== CFL2 Cofilin-2, Gallus gallus ==

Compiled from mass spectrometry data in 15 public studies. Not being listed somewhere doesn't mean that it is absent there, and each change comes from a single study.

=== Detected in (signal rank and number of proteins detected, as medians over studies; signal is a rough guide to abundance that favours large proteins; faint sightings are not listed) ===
* skeletal muscle | rank 30 of 1000 (1 study)
* brain | rank 94 of 6300 (1 study)
* embryonic fibroblasts | rank 99 of 2300 (1 study)
* breast muscle | rank 85 of 840 (2 studies, 74 to 96)
* DF-1 cells (Gallus gallus with Infectious bursal disease virus) | rank 240 of 2900 (1 study)
* liver | rank 360 of 3300 (2 studies, 260 to 470)
* chondrogenic micromass culture | rank 530 of 5900 (1 study)
* midbrain | rank 560 of 5800 (1 study)
* DF-1 cells | rank 390 of 2800 (1 study)
* egg tooth | rank 960 of 1400 (1 study)
* bursa of Fabricius (Gallus gallus with Reticuloendotheliosis virus) | rank 2400 of 5600 (1 study)
* DT40 cells | rank 2900 of 5100 (2 studies, 2800 to 2900)

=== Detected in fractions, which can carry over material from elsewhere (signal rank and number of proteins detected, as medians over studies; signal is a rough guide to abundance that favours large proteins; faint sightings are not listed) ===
* pectoralis major muscle, sarcoplasmic reticulum | rank 110 of 1700 (1 study)

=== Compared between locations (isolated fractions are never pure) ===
* migrasomes (collagen) vs cell body, in Gallus gallus embryo cells: 1.5-fold higher (n=3)